# Bos taurus SMARCC1 (SWI/SNF related, matrix associated, actin dependent regulator of chromatin subfamily c member 1)

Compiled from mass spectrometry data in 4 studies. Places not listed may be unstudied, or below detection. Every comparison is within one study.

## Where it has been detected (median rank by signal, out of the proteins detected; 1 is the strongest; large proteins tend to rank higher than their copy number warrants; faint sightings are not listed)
- MDBK cells [no. 1300 of 3100 (1 study)]
- MDBK cells (Bos taurus with Caprine alphaherpesvirus 1) [no. 1400 of 3100 (1 study)]
- blastocyst [no. 1400 of 2000 (1 study)]
- myoblasts [no. 2400 of 4800 (1 study)]
- granulosa cells [no. 2300 of 4100 (1 study)]

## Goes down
- conventional differentiation medium vs undifferentiated myoblasts in myoblast medium [primary bovine myoblast lines derived from skeletal muscle and expanded in culture]: 2.4× (n=2)